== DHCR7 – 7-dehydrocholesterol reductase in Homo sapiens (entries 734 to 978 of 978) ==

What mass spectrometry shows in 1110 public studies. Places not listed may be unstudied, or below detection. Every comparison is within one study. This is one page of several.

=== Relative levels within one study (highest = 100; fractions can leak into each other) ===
• induced pluripotent stem cells 100, embryoid bodies 70, foreskin fibroblasts 49
• HT-29 cells 100, induced pluripotent stem cells 70, RKO cells 22
• embryonic stem cells 100, embryoid bodies 74, foreskin fibroblasts 48
• embryonic stem cells 100, embryoid bodies 49, foreskin fibroblasts 35
• EBV B lymphoblastoid cells cell surface 100, RS4;11 cells cell surface 61, SEM cells cell surface 39, REH cells cell surface 37, down to KOPN-8 cells cell surface 12
• KG-1a cells 100, MOLM-13 cells 92, ME-1 cells 87, HL-60 cells 77, down to THP-1 cells 10
• SK-MEL-3 cells 100, SH-4 cells 97, SK-MEL-1 cells 63, G-361 cells 39, down to A375 cells 15
• Jurkat cells 100, NALM-6 cells 90, SUP-B15 cells 90, CCRF-SB cells 88, down to ALL-PO cells 24
• PNT2 cells membranes 100, Caco-2 cells membranes 41, SK-BR-3 cells membranes 18
• adipocytes 100, white adipose tissue 76, stromal vascular fraction 38
• Huh7 cells 100, Hep3B cells 41, SNU-387 cells 37, HuH-6 cells 31, down to HLF cells 15
• MCF7 cells 100, Jurkat cells 63, BLM cells 49, NCI-H1975 cells 43, down to LPS141 cells 16
• HPAC cells 100, Panc 10.05 cells 88, PANC-1 cells 83, MIA PaCa-2 cells 14, down to SW1990 cells 8
• Huh7 cells 100, Hep3B cells 40, SNU-387 cells 37, Huh-6 cells 31, down to PH5CM-LTb1 cells 12
• astrocytes 100, GIN28 cells 57, GIN31 cells 49, GIN8 cells 23
• astrocytes membranes 100, GIN31 cells membranes 52, GIN28 cells membranes 49, GIN8 cells membranes 22
• ES-2 cells 100, CaOV3 cells 96, KURAMOCHI cells 65, A2780 cells 52, down to SK-OV-3 cells 15
• NOMO-1 cells 100, K562 cells 80, MOLM-16 cells 32
• MCF10A cells 100, BT-549 cells 66, MDA-MB-231 cells 37
• fractions of HEK293T cells: REEP5-positive ER membrane vesicles 100, microsomes 70, whole 19
• fractions of HEK293T cells: SEC61b-positive ER membrane vesicles 100, microsomes 14, whole 8
• fractions of MDA-MB-231 cells: motile vesicles 100, blebbisomes 91, large extracellular vesicles 64, small extracellular vesicles 5

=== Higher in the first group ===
• human 22Rv1 prostate cancer cells | PeS-9 (4 µM, 4 h) vs DMSO vehicle | 1.6x (n=3)
• human A431 epidermoid carcinoma cells | gefitinib (48 h) vs untreated, both with BCL6 siRNA | 1.5x (n=3)
• human A549 lung carcinoma cells | PRDX6 knockdown vs control siRNA | 1.5x (n=3)
• human A673 Ewing sarcoma cells | 3D culture vs 2D adherent culture, control shGFP cells | 1.3x (n=3)
• adrenal gland tissue from children | adrenocortical tumour vs normal adrenal tissue | 4.1x (n=32)
• human ASC/TERT1 adipose-derived mesenchymal stem cells carrying an empty vector | osteogenic induction for 14 days vs growth medium (day 0), mock control cells | 3.5x (n=3)
• primary B cells isolated from human peripheral blood and cultured | EBV infection (2 days) vs uninfected | 1.6x (n=3)
• primary B cells isolated from human peripheral blood and cultured | EBV infection (4 days) vs uninfected | 2.4x (n=3)
• primary B cells isolated from human peripheral blood and cultured | EBV infection (7 days) vs uninfected | 2.6x (n=3)
• primary B cells isolated from human peripheral blood and cultured | EBV infection (14 days) vs uninfected | 3.2x (n=3)
• primary B cells isolated from human peripheral blood and cultured | EBV infection (28 days) vs uninfected | 3.3x (n=3)
• human bone marrow-derived mesenchymal stromal cells expanded in culture | adipogenic differentiation (14 days) vs undifferentiated | 3.6x (n=5)
• surgically resected breast tissue from patients with triple-negative breast cancer | triple-negative breast tumor vs matched adjacent non-tumor tissue | 2.4x (n=9)
• human C3A hepatocellular carcinoma cells | 3D culture vs 2D culture | 2.5x (n=3)
• primary human intrahepatic cholangiocytes grown in culture | 0.3 µM Compound X (18 h) vs DMSO vehicle | 1.6x (n=3)
• primary human intrahepatic cholangiocytes grown in culture | 3 µM Compound X (18 h) vs DMSO vehicle | 1.6x (n=3)
• extracellular vesicles isolated from the interstitium of human colon tissue | colon tumour vs non-tumour mucosa | 1.7x (n=10)
• colon tissue from colorectal cancer patients | colorectal cancer tumor vs adjacent normal tissue | 1.6x (n=45)
• differentiated epithelial cells of human colon organoids grown in vitro vs stem cells of human colon organoids grown in vitro | differentiated cells vs stem cells | 1.7x (n=3)
• primary human coronary artery endothelial cells cultured for 7 days | 1% O2 vs 20% O2 for 7 days | 3.6x (n=5)
• 10-week cortical organoids differentiated from human induced pluripotent stem cells vs human induced pluripotent stem cells (UCLiOO017-A-1 line) | cortical organoids (IDMA medium) vs undifferentiated iPSCs | 2.3x (n=3)
• cultured human cells (FamC set) | Torin plus ATR inhibitor vs Torin alone | 1.3x (n=4)
• cultured human cells (FamB set) | Torin plus ATR inhibitor vs Torin alone | 1.6x (n=4)
• cultured human cells | STM METTL3 inhibitor vs DMSO | 1.5x (n=4)
• adipocytes differentiated in culture from stromal vascular fraction cells of human subcutaneous adipose tissue | rosiglitazone vs solvent control | 11x (n=7)
• microdissected parenchymal regions of pancreas from pancreatic ductal adenocarcinoma patients | neoplastic parenchyma vs histologically healthy acinar parenchyma | 2.1x (n=9)
• laser-microdissected epithelial cells from human fallopian tube lesions and high-grade serous carcinoma | STIL vs FOXJ1-negative epithelium | 1.7x (n=8)
• human gingival fibroblasts cultured in vitro | HSV-1 infection 36 h vs 0 h | 1.5x (n=3)
• human gingival fibroblasts cultured in vitro | HSV-1 infection 72 h vs 0 h | 1.7x (n=3)
• human Hap1 cells | chloroquine vs untreated | 1.5x (n=2)
• human HCT116 colorectal carcinoma cells | Melissa officinalis extract (375 µg/ml, 48 h) vs vehicle control | 1.4x (n=3)
• human HCT116 colorectal cancer cells | BRG1 knockout after 8 months vs early time point | 1.7x (n=2)
• human HCT116 cells with auxin-inducible degron-tagged UPF1 | auxin-induced UPF1 depletion (15 h) vs DMSO | 1.5x (n=5)
• human HCT116 cells with auxin-inducible degron-tagged UPF1 | auxin-induced UPF1 depletion (18 h) vs DMSO | 1.8x (n=5)
• human HCT116 cells with auxin-inducible degron-tagged UPF1 | auxin-induced UPF1 depletion (24 h) vs DMSO | 1.9x (n=4)
• human HCT116 colorectal cancer cells | CSC-enriched spheroids in serum-free 3D culture vs adherent parental cells in serum-containing medium | 2.4x (n=3)
• human HEK293T cells | MG132 vs DMSO in cysteine-free medium | quantified only in MG132 cys-free (n=4)
• CD34-positive hematopoietic stem cells from mobilized peripheral blood of healthy donors, expanded in vitro | 14 days on 2D polystyrene vs day 0 | 3x (n=4)
• CD34-positive hematopoietic stem cells from mobilized peripheral blood of healthy donors, expanded in vitro | 14 days on 3D PDMS scaffolds vs day 0 | 3.5x (n=4)
• human induced pluripotent stem cells undergoing hepatogenic differentiation | day 12 of hepatogenic differentiation vs day 0 undifferentiated | 2x (n=4)
• human induced pluripotent stem cells undergoing hepatogenic differentiation | day 12 of HC3X differentiation vs day 0 undifferentiated | 2.4x (n=4)
• human induced pluripotent stem cells undergoing hepatogenic differentiation | day 20 of HC3X differentiation vs day 0 undifferentiated | 3x (n=4)
• human HT-1080 fibrosarcoma cells | RSL3 vs vehicle (DMSO) | 1.5x (n=3)
• human HT-29 colorectal adenocarcinoma cells | 50 µM mitragynine (24 h) vs DMSO vehicle | 1.6x (n=5)
• human hTERT RPE-1 retinal pigment epithelial cells | ionizing radiation-induced senescence vs proliferating cells | 2.2x (n=4)
• proliferative early-passage human IMR90 lung fibroblasts | serum starvation (0.01% FBS, 1 day) vs complete medium | 6.1x (n=3)
• induced hepatocytes differentiated from human iPSCs in culture vs human induced pluripotent stem cells | induced hepatocytes vs iPSCs, both control | 1.7x (n=5)
• day-12 induced neurons derived from human H9 embryonic stem cells | ATG12 knockout vs wild type | 1.4x (n=3)
• human H9 embryonic stem cell-derived induced neurons at day 20 of differentiation | ATG12 knockout vs wild type | 1.5x (n=4)
• human induced pluripotent stem cells 201B7 vs human dermal fibroblasts HDF1388 in culture | iPSC 201B7 vs parental dermal fibroblasts | 2.3x (n=3)
• human induced pluripotent stem cells differentiated into keratinocytes in culture | day 17 of differentiation vs day 0 | 2.4x (n=5)
• human NGN3-inducible iPSC-derived neurons (NGN3m line) differentiated in culture | day 5 vs day 0 of doxycycline-induced NGN3 differentiation | 1.7x (n=3)
• human NGN3-inducible iPSC-derived neurons (NGN3m line) differentiated in culture | day 5 vs day 3 of doxycycline-induced NGN3 differentiation | 1.6x (n=3)
• human Ff-I01 iPSCs differentiated into hepatocyte-like cells in 2D culture | day 4 of differentiation vs day 0 iPSCs | 3.2x (n=2)
• human Ff-I01 iPSCs differentiated into hepatocyte-like cells in 2D culture | day 7 of differentiation vs day 0 iPSCs | 3.3x (n=3)
• human Ff-I01 iPSCs differentiated into hepatocyte-like cells in 2D culture | day 9 of differentiation vs day 0 iPSCs | 3.7x (n=3)
• human Ff-I01 iPSCs differentiated into hepatocyte-like cells in 2D culture | day 11 of differentiation vs day 0 iPSCs | 4x (n=3); this study has 3 more such comparisons
• lysosomes isolated by Lyso-IP from human K562 CRISPRi cells (total lysosomal extract) | ATP6V1E1 knockdown vs non-targeting control | 2.4x (n=3)
• human K562 cells stably transduced with a lentiviral vector | LIN28A overexpression vs empty vector | 1.3x (n=3)
• immortalized human KM155C25 skeletal muscle satellite cells | differentiation day 3 (72 h) vs proliferating myoblasts (day -1) | 1.4x (n=3)
• immortalized human KM155C25 skeletal muscle satellite cells | differentiation day 4 (96 h) vs proliferating myoblasts (day -1) | 2.1x (n=3)
• fresh-frozen tumour tissue from patients with liver or bile duct cancers | hepatocellular carcinoma vs intrahepatic cholangiocarcinoma on normal liver | 5.4x (n=6)
• human LNCaP prostate cancer cells grown in 2D culture | apalutamide-resistant vs parental | quantified only in Apalutamide-resistant 2D (n=3)
• human LNCaP cells | compound T (48 h) vs DMSO | 1.6x (n=3)
• human LUHMES cells differentiated towards neurons in culture | day 15 of differentiation vs day 0, wild type | 1.6x (n=3)
• human MCF10A cells | TGF-β1 (10 days) vs untreated | 1.4x (n=2)
• human MCF-7 breast cancer cells FACS-sorted from 3D spheroids | co-culture with neural progenitor cells vs spheroids alone | 1.5x (n=4)
• human MCF7 breast cancer cells | long-term estrogen-deprived (LTED) vs parental, both serum-starved and unstimulated | 2.9x (n=3)
• human MCF7 breast cancer cells | long-term estrogen-deprived (LTED) cells in their own estrogen-free medium vs parental cells in normal medium | 2.7x (n=3)
• human MCF7 breast cancer cells | long-term estrogen deprivation vs parental regular medium | 2.8x (n=3)
• human MDA-MB-231 breast cancer cells | palbociclib (7 days) vs DMSO, in serum-containing medium | 3x (n=2)
• human MDA-MB-231 breast cancer cells | palbociclib (7 days) vs DMSO, serum-free medium for the last 24 h | 2.5x (n=3)
• human MUTZ-3-derived dendritic-like cells | Flex glyphosate formulation (24 h) vs water | 3x (n=3)
• human MUTZ-3-derived dendritic-like cells | POEA (24 h) vs water | 4.1x (n=3)
• primary human myotubes differentiated in culture from skeletal muscle myoblasts in serum-free medium | IGF1 supplementation vs none, day 3 of differentiation | 2x (n=4)
• primary human myotubes differentiated in culture from skeletal muscle myoblasts in serum-free medium | IGF1 supplementation vs none, day 5 of differentiation | 1.8x (n=4)
• primary human myotubes differentiated in culture from skeletal muscle myoblasts in serum-free medium | day 10 vs day 1 of differentiation, without IGF1 | 6.7x (n=4)
• primary human myotubes differentiated in culture from skeletal muscle myoblasts in serum-free medium | day 10 vs day 1 of differentiation, with IGF1 | 5.4x (n=4)
• human NCI-H2030 lung cancer cells | CDS2 knockout vs control sgRNA | 1.8x (n=4)
• human OMM2.5 uveal melanoma cells expressing Cas9 with a doxycycline-inducible CDS2 sgRNA | doxycycline-induced CDS2 knockout vs DMSO vehicle | 2.2x (n=3)
• human PANC-1 pancreatic cancer cells | RMC-7977 (168 h) vs DMSO | 2.3x (n=3)
• human pancreatic ductal adenocarcinoma cells | JWJ-01-306 (3 days) vs DMSO | 2x (n=3)
• human pancreatic ductal adenocarcinoma cells | sotorasib plus JWJ-01-306 vs sotorasib alone (3 days) | 2.1x (n=3)
• human pancreatic ductal adenocarcinoma cells | JWJ-01-306 (5 days) vs DMSO | 3.8x (n=3)
• human pancreatic ductal adenocarcinoma cells | sotorasib plus JWJ-01-306 vs sotorasib alone (5 days) | 3.3x (n=3)
• pancreatic cells differentiated in vitro from human embryonic stem cell line HUES8 | day 59 duct-like organoids vs day 13 pancreatic progenitors | 2.1x (n=3)
• human PaTu-8988T pancreatic cancer cells | 5 uM brequinar (24 h) vs DMSO | 1.7x (n=3)
• human PC-3 prostate cancer cells | long-term zinc treatment vs untreated | 1.6x (n=3)
• human ReNcell neural stem cells differentiated into neurons | day 8 vs day 0 of neuronal induction, 2D culture | 1.4x (n=2)
• human ReNcell neural stem cells differentiated into neurons | day 18 vs day 0 of neuronal induction, 2D culture | 1.4x (n=2)
• human RPE1 cells arrested in G1 with palbociclib | palbociclib alone (enlarged) vs palbociclib plus Torin1 for 6 days | 2.4x (n=3)
• in vitro differentiated human SGBS adipocytes | 10 µM TBBPS vs DMSO (4 days) | 1.5x (n=4)
• in vitro differentiated human SGBS adipocytes | rosiglitazone vs DMSO (8 days) | 1.6x (n=3)
• in vitro differentiated human SGBS adipocytes | 10 µM TBBPS vs DMSO (8 days) | 1.5x (n=4)
• in vitro differentiated human SGBS adipocytes | 10 µM TCBPS vs DMSO (8 days) | 1.6x (n=4)
• human SH-SY5Y neuroblastoma cells | differentiated vs undifferentiated, wild type | 2.3x (n=3)
• human SH-SY5Y neuroblastoma cells | retinoic acid in 10% FBS for 6 days vs undifferentiated | 3x (n=3)
• human SH-SY5Y neuroblastoma cells | retinoic acid then retinoic acid plus TPA in 10% FBS for 6 days vs undifferentiated | 2.4x (n=3)
• human SH-SY5Y neuroblastoma cells | retinoic acid in 3% FBS for 6 days vs undifferentiated | 4.2x (n=3)
• human SH-SY5Y neuroblastoma cells | retinoic acid then retinoic acid plus TPA in 3% FBS for 6 days vs undifferentiated | 2.3x (n=3)
• human SH-SY5Y neuroblastoma cells | differentiation for 10 days vs undifferentiated, wild type | 4.1x (n=3)
• in vitro stimulated primary human T cells | chronic vs acute stimulation at day 8 | 1.6x (n=3)
• undifferentiated human THP-1 monocytic cells | 20 nm ammonium gold nanoparticles (15 µg/mL, 24 h) vs untreated | 2.5x (n=3)
• human U1 promonocytic cells latently infected with HIV-1 | DON plus prostratin vs untreated | 1.4x (n=3)

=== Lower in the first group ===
• migrasomes purified from human 786-O renal carcinoma cells | ITM2B knockdown vs control | 1.9x (n=3)
• human A375 melanoma cells | riboflavin-deficient vs 1 µM riboflavin medium, 144 h | 2x (n=5)
• human A375 melanoma cells | CR-1-31-B (10 nM, 36 h) vs DMSO | 2.1x (n=4)
• BRAF-inhibitor-resistant human A375R melanoma cells selected with PLX4032 | CR-1-31-B (10 nM, 36 h) vs DMSO | 1.7x (n=4)
• human AC16 cardiomyocyte cell line cells | shRPL3 with RPL3L expression vs parental RPL3-expressing cells, both with doxycycline for 8 days | 1.6x (n=3)
• primary human brain astrocytes cultured from healthy cortical tissue | SARS-CoV-2 infection vs mock | 1.7x (n=3)
• primary human brain astrocytes cultured from healthy cortical tissue | HIV-1 and SARS-CoV-2 co-infection vs mock | 2x (n=3)
• chromatin fraction of human BLaER1 cells | 24 h after induction vs uninduced, both DMSO vehicle | 2.2x (n=3)
• engineered cardiac microtissues from human embryonic stem cell-derived cardiomyocytes and fibroblasts | hESC-macrophage engraftment vs no macrophages, day 3 | 1.8x (n=7)
• engineered cardiac microtissues from human embryonic stem cell-derived cardiomyocytes and fibroblasts | hESC-macrophage engraftment vs no macrophages, day 14 | 2.1x (n=9)
• human CHLA-25 Ewing sarcoma cells with doxycycline-inducible EWSR1-ERG shRNA | doxycycline-induced EWSR1-ERG knockdown vs untreated | 1.7x (n=3)
• human CRL-1620 brain cancer cells | Plasmax vs DMEM culture medium | 2.6x (n=3)
• cultured human cells (FamC set) | Torin vs DMSO | 1.4x (n=4)
• cultured human cells (FamB set) | Torin vs DMSO | 1.4x (n=4)
• cultured human cells | FBL knockdown vs scrambled control, 96 h | 1.3x (n=3)
• human neocortex-derived neuroepithelial stem cell cultures | 30 days of differentiation vs undifferentiated stem cells | 4.4x (n=3)
• human neocortex-derived neuroepithelial stem cell cultures | 60 days of differentiation vs undifferentiated stem cells | 3.7x (n=3)
• human neocortex-derived neuroepithelial stem cell cultures | 90 days of differentiation vs undifferentiated stem cells | 3.8x (n=3)
• human neocortex-derived neuroepithelial stem cell cultures | 120 days of differentiation vs undifferentiated stem cells | 2.8x (n=2)
• embryoid bodies differentiated from human hi12 iPSCs vs human hi12 induced pluripotent stem cells | embryoid bodies vs iPSCs | 1.5x (n=3)
• embryoid bodies differentiated from human H9 embryonic stem cells vs human H9 embryonic stem cells | embryoid body differentiation vs undifferentiated stem cells | 1.4x (n=3)
• embryoid bodies differentiated from human HS980 embryonic stem cells vs human HS980 embryonic stem cells | embryoid body differentiation vs undifferentiated stem cells | 2.1x (n=3)
• FACS-sorted erythroid cells from in vitro differentiation of human CD34+ hematopoietic stem and progenitor cells | polychromatophilic stage vs late basophilic stage | 1.6x (n=4)
• human EW-3 Ewing sarcoma cells with doxycycline-inducible EWSR1-ERG shRNA | doxycycline-induced EWSR1-ERG knockdown vs untreated | 1.7x (n=3)
• human HEK293 cells | ATP5F1B knockout vs wild type | 1.6x (n=3)
• human HEK293T cells | chronic heat stress 39 °C for 4 days vs 37 °C, Hsp90α knockout | 2.1x (n=3)
• human HEK293T cells | chronic heat stress 39 °C for 4 days vs 37 °C, Hsp90β knockout | 2.9x (n=3)
• human HEK293T cells | miR-34a vs negative control siRNA | 1.3x (n=5)
• human HEK293T cells | 15 µM BI8626 (24 h) vs DMSO vehicle | 1.8x (n=4)
• hepatic progenitor cells (day 9 of differentiation) derived from human embryonic stem cells | HNF4A DNA-binding domain deletion vs wild type, at day 9 | 2.2x (n=4)
• immature hepatocytes (day 16 of differentiation) derived from human embryonic stem cells | HNF4A DNA-binding domain deletion vs wild type, at day 16 | 2.3x (n=4)
• polysomes isolated from human Huh7 cells | poliovirus (3 h) vs mock | 2.6x (n=3)
• polysomes isolated from human Huh7 cells | poliovirus (4 h) vs mock | 3.2x (n=3)
• H9 human embryonic stem cells differentiating into induced neurons by NGN2 induction | day 4 vs day 0 of neuronal differentiation | 1.8x (n=2)
• H9 human embryonic stem cells differentiating into induced neurons by NGN2 induction | day 6 vs day 0 of neuronal differentiation | 2.3x (n=2)
• H9 human embryonic stem cells differentiating into induced neurons by NGN2 induction | day 8 vs day 0 of neuronal differentiation | 1.8x (n=2)
• H9 human embryonic stem cells differentiating into induced neurons by NGN2 induction | day 10 vs day 0 of neuronal differentiation | 1.6x (n=2)
• H9 human embryonic stem cells differentiating into induced neurons by NGN2 induction | day 12 vs day 0 of neuronal differentiation | 1.8x (n=2)
• human iPSC-derived NGN2-induced glial-free excitatory neurons (igNeurons) differentiated from iPSCs | 9 days of differentiation vs undifferentiated iPSCs | 2.1x (n=3)
• human iPSC-derived NGN2-induced glial-free excitatory neurons (igNeurons) differentiated from iPSCs | day 40 neurons vs undifferentiated iPSCs | 2.3x (n=3)
• human H9 embryonic stem cell-derived induced neurons at day 12 of differentiation | FAM134C-GFP rescue vs double knockout without rescue | 1.4x (n=3)
• human jejunal enteroids derived from adult stem cells | apical-out suspension culture vs Matrigel culture, both in differentiation medium for 6 days | 1.5x (n=4)
• lysosomes isolated by Lyso-IP from human K562 CRISPRi cells (total lysosomal extract) | MYLIP knockdown vs non-targeting control | 2.4x (n=3)
• formalin-fixed paraffin-embedded liver tissue from patients with hepatocellular carcinoma | lymphocyte-rich hepatocellular carcinoma vs adjacent normal tissue | 1.5x (n=13)
• RIPA-soluble protein fraction of human liver tissue | severe alcohol-related hepatitis vs healthy liver | 2.3x (n=11)
• RIPA-soluble protein fraction of human liver tissue | severe alcohol-related hepatitis vs alcohol-related cirrhosis | 2x (n=12)
• human MCF-7 breast cancer cells | human plasma-like medium vs conventional DMEM, both in 2D culture | 1.6x (n=4)
• human MDA-MB-231 breast cancer cells | CX-5461 (18 h) vs untreated | 1.6x (n=5)
• human MDA-MB-231 breast cancer cells | BMH-21 (18 h) vs untreated | 1.7x (n=5)
• human MDA-MB-231 triple-negative breast cancer cells | TR-57 (150 nM, 48 h) vs DMSO vehicle | 1.8x (n=11)
• human MDA-MB-231 breast cancer cells vs human MCF-10A breast epithelial cells | MDA-MB-231 triple-negative breast cancer cells vs non-tumorigenic MCF-10A cells | 2.7x (n=9)
• human MO3.13 oligodendroglial cell line | PMA vs untreated | 2.1x (n=3)
• mitochondria isolated from COX4I1-knockout human MOLM-13 leukemia cells | wild-type COX4I1 cDNA vs empty vector | 1.4x (n=3)
• monocyte-derived myeloid cells from healthy human blood donors | CAF-induced MDSC vs immature dendritic cells | 4.8x (n=3)
• hSYN1::dTomato-positive cells FACS-sorted from telencephalic organoids grown from human H9 dual reporter stem cells | day 120 vs day 40 in hSYN1::dTomato+ neurons | 1.5x (n=3)
• human RD embryonal rhabdomyosarcoma cells | STAU1 knockdown vs control | 1.8x (n=3)
• human pluripotent stem cells differentiating into cerebral organoids | 8 days vs 0 min of differentiation | 1.4x (n=4)
• human SUM159 breast cancer cells | MZ1-resistant vs parental | 3.1x (n=4)
• human SW620 colorectal adenocarcinoma cells vs human SW480 colorectal adenocarcinoma cells | SW620 vs SW480 cells | 1.6x (n=3)
• human U251 glioblastoma cells under continuous temozolomide treatment | temozolomide for 6 days vs untreated | 1.9x (n=5)
• human U251 glioblastoma cells under continuous temozolomide treatment | temozolomide for 10 days vs untreated | 1.7x (n=5)
• human U-2 OS osteosarcoma cells | IFN-γ (24 h) vs untreated control at 24 h | 1.6x (n=3)
• human U937 promonocytic cells | prostratin vs untreated | 1.3x (n=3)

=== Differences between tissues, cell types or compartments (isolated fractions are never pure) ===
• Homo sapiens | embryonal carcinoma cells vs foreskin fibroblasts | 1.9x lower (n=3)
• Homo sapiens | primary adipocytes vs stromal vascular fraction | 2.6x higher (n=7)
• Homo sapiens CD4+ T cells | membrane/organelle fraction vs cytosol, resting cells | 8.1x higher (n=3)
• cortical brain tissue of healthy adult humans | isolated cerebral vessels vs bulk cortical tissue | 3.6x higher (n=4)
• microdissected layers of human developing neocortex | cortical plate vs ventricular zone | 2.2x lower (n=4, technical repeats)
• Homo sapiens | cultured fibroblasts vs cultured keratinocytes | 16x lower (n=5)
• Homo sapiens | embryonic stem cells vs foreskin fibroblasts | 2.1x lower (n=3)
• laser-microdissected epithelial cells from human fallopian tube lesions and high-grade serous carcinoma | FOXJ1-positive vs FOXJ1-negative epithelium | 1.8x lower (n=25)
• Homo sapiens | fibroblasts vs embryonic stem cells | 2.2x lower (n=3)
• laser-capture microdissected formalin-fixed lung tissue from humans | fibroblastic foci vs IPF alveoli | quantified only in IPF alveoli (n=12)
• Homo sapiens | fibroblasts vs iPSCs | 2x lower (n=3)
• Homo sapiens | foreskin fibroblasts vs H9 embryonic stem cells | 2.1x lower (n=3)
• Homo sapiens | foreskin fibroblasts vs HS980 embryonic stem cells | 2.9x lower (n=3)
• Homo sapiens HBMEC/ciB cells | plasma membrane vs crude membrane in HBMEC/ciB cells | 1.5x lower (n=3)
• Homo sapiens | HCT116 vs HCT15 cells, both with BSA vehicle | 2x lower (n=6)
• Homo sapiens HEK293F cells | nuclear fraction vs cytoplasmic fraction | 2.2x lower (n=4)
• human HEK293T cells expressing cleavable epitope-tagged REEP5 | microsomes vs cell lysate | 3.1x higher (n=3)
• human HEK293T cells expressing cleavable epitope-tagged SEC61b | microsomes vs cell lysate | 1.6x higher (n=3)
• Homo sapiens | HT-29 cells vs iPSCs | 1.4x higher (n=3)
• Homo sapiens | Huh-7 Lunet hepatoma cells vs HEK293 cells | 11x higher (n=4)
• Homo sapiens | HUVECs vs iPSCs | 1.9x lower (n=3)
• Homo sapiens | hiPS cells vs HEK293 cells, both carrying inducible KRAB-dCas9 | 4.7x higher (n=3)
• extracellular vesicles from conditioned medium of human Jurkat cells | 30,000 g pellet vs 10,000 g pellet | 1.9x lower (n=3)
• extracellular vesicles from conditioned medium of human Jurkat cells | 100,000 g pellet vs 10,000 g pellet | 1.9x lower (n=3)
• Homo sapiens | KURAMOCHI vs OVSAHO cells | 1.7x higher (n=6)
• Homo sapiens | KURAMOCHI vs NIHOVCAR3 cells | 3x higher (n=6)
• sorted cells of the IDH1-mutant astrocytoma-derived line LGG275 after growth factor withdrawal | CD44-negative GLAST-negative oligodendrocyte-like cells vs CD44-positive GLAST-positive astrocyte-like cells | 2.1x lower (n=3)
• Homo sapiens | liver sinusoidal endothelial cells vs hepatocytes | 5.1x lower (n=3)
• Homo sapiens | MCF-7 vs HEK293 cells | 4.6x higher (n=3)
• extracellular vesicles from human MDA-MB-231 breast cancer cells | MoVes vs small EVs | 19x higher (n=3)
• human neural stem cells | nucleus vs cytosol | 1.6x higher (n=4)
• Homo sapiens | hSYN1::dTomato+ neurons vs SOX2::EGFP+ progenitors at day 40 | 1.8x lower (n=3)
• Homo sapiens | ductal organoids vs exocrine tissue | 5.2x higher (n=2)
• Homo sapiens | RKO cells vs iPSCs | 3.2x lower (n=3)
• Homo sapiens | SCC-25 cells vs HSC-6 cells | 5x higher (n=3)
• Homo sapiens | whole adipose tissue vs stromal vascular fraction | 2.1x higher (n=7)

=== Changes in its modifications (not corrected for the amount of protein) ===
• K88 acetylation (Q9UBM7): human HAP1 cells | HDAC3 knockout with catalytically inactive HDAC3 vs wild type | 1.7x higher (n=3)
• S14 phosphorylation (Q9UBM7): human A549 cells | HBSS starvation (1 h) vs fed DMEM | 4.4x higher (n=6)
• S14 phosphorylation (Q9UBM7): human ACHN kidney cancer cells with RICTOR shRNA vs human ACHN kidney cancer cells with scrambled shRNA | RICTOR shRNA vs scrambled shRNA, both not irradiated | 2.7x higher (n=4)
• S14 phosphorylation (Q9UBM7): human ACHN kidney cancer cells with RICTOR shRNA vs human ACHN kidney cancer cells with scrambled shRNA | RICTOR shRNA vs scrambled shRNA, both after ionizing irradiation | 2.6x higher (n=4)
• S14 phosphorylation (Q9UBM7): human BL-2 Burkitt lymphoma cells | 30 min anti-IgM stimulation vs unstimulated, both with DMSO solvent | 1.3x higher (n=2)
• S14 phosphorylation (Q9UBM7): human HaCaT cells | 10% serum (10 min) vs untreated | 2.5x higher (n=4)
• S14 phosphorylation (Q9UBM7): human Jurkat T cells | activation for 18 h vs unstimulated | 2.9x lower (n=3)
• S14 phosphorylation (Q9UBM7): human OVCAR-8 ovarian cancer cells | brigatinib (2.5 µM, 24 h) vs untreated | 3.9x lower (n=3)
• S14 phosphorylation (Q9UBM7): human PANC-1 pancreatic carcinoma cells | vvDD-IL2 vaccinia virus infection vs mock | 1.5x lower (n=4)
• S14 phosphorylation (Q9UBM7): human RPE1 epithelial cells | DYRK1B-SFB overexpression (doxycycline, 36 h) vs DYRK1B control line | 2.1x higher (n=2)
• S14 phosphorylation (Q9UBM7): human RPE-1 retinal pigment epithelial cells | DYRK1A(WT)-SFB overexpression vs parental | 3x higher (n=4)
• S14 phosphorylation (Q9UBM7): human RPE-1 retinal pigment epithelial cells | kinase-dead DYRK1A(K188R)-SFB vs wild-type DYRK1A-SFB overexpression | 3.4x lower (n=4)
• S14 phosphorylation (Q9UBM7): human skin-derived mast cells cultured from skin | SCF (8 min) vs untreated | 2.2x higher (n=3)
• S14 phosphorylation (Q9UBM7): human skin-derived mast cells cultured from skin | SCF (30 min) vs untreated | 1.7x higher (n=3)
• S14 phosphorylation (Q9UBM7): human skin-derived mast cells cultured from foreskin tissue | SCF (8 min) vs untreated | 2.2x higher (n=3)
• S14 phosphorylation (Q9UBM7): human skin-derived mast cells cultured from foreskin tissue | SCF (30 min) vs untreated | 1.7x higher (n=3)
• S14 phosphorylation (Q9UBM7): human pluripotent stem cells differentiating into cerebral organoids | 1 day vs 0 min of differentiation | 1.4x lower (n=4)
• S14 phosphorylation (Q9UBM7): human pluripotent stem cells differentiating into cerebral organoids | 8 days vs 0 min of differentiation | 1.5x lower (n=4)
• S14 phosphorylation (Q9UBM7): human SW-480 colorectal adenocarcinoma cells | LB-100 (4 µM, 12 h) vs untreated | 1.6x higher (n=4)
• S14 phosphorylation (Q9UBM7): human T24 bladder cancer cells | hypoxia and glucose deprivation vs normoxia and glucose-replete | 5.9x higher (n=3)